## col6a1, Collagen, type VI, alpha 1 in Danio rerio [F1Q6P3]

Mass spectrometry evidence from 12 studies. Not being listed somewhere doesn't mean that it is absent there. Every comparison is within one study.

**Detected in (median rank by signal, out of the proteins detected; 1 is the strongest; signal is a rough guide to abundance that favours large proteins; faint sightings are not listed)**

gastrointestinal tract	rank 130 of 1700 (1 study)
larva	rank 290 of 6000 (1 study)
testis	rank 180 of 1100 (1 study)
atrium	rank 690 of 5300 (1 study)
heart ventricle	rank 220 of 440 (1 study)
embryo	rank 890 of 4600 (2 studies, 720 to 1100)
larval trunk	rank 1000 of 5700 (1 study)
eye	rank 570 of 1700 (2 studies, 100 to 1000)
ventricle	rank 1000 of 5000 (1 study)
liver	rank 800 of 3000 (2 studies, 72 to 1500)

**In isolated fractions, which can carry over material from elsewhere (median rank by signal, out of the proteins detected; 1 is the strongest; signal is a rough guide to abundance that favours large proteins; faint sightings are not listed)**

heart ventricle, decellularized extracellular matrix	rank 9 of 360 (1 study)
heart ventricle, half-decellularized extracellular matrix	rank 18 of 370 (1 study)

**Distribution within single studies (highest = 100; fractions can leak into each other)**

fractions of heart ventricle: decellularized extracellular matrix 100, half-decellularized extracellular matrix 36, whole 2

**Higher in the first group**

zebrafish PAC2 embryonic cell line cultured cells | day 14 (stationary phase) vs day 8 (exponential phase) | 2.7× (n=4)
zebrafish PAC2 embryonic cell line cultured cells | day 28 (late stationary phase) vs day 4 (early exponential phase) | 4.2× (n=3)
zebrafish PAC2 embryonic cell line cultured cells | day 18 (early stationary phase) vs day 7 (mid-exponential phase) | 4.4× (n=3)

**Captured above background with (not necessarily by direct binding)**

ventricles of adult zebrafish hearts | fully decellularized vs native whole ventricles | 48× (n=3)
ventricles of adult zebrafish hearts | half-decellularized vs native whole ventricles | 18× (n=3)